# Glutamyl-lysine

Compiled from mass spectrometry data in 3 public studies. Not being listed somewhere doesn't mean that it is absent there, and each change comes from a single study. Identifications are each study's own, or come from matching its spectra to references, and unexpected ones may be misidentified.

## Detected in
  vitreous humor (Homo sapiens)  1 study
  blood plasma (Mus musculus)  1 study
  blood plasma (Rattus norvegicus)  1 study
  gastrocnemius muscle (Rattus norvegicus)  1 study
  skeletal muscle (vastus lateralis) (Rattus norvegicus)  1 study
  kidney (Rattus norvegicus)  1 study
  adrenal gland (Rattus norvegicus)  1 study
  colon (Rattus norvegicus)  1 study
  spleen (Rattus norvegicus)  1 study
  ovary (Rattus norvegicus)  1 study
  lung (Rattus norvegicus)  1 study
  small intestine (Rattus norvegicus)  1 study
  liver (Rattus norvegicus)  1 study
  white adipose tissue (Rattus norvegicus)  1 study
  vena cava (Rattus norvegicus)  1 study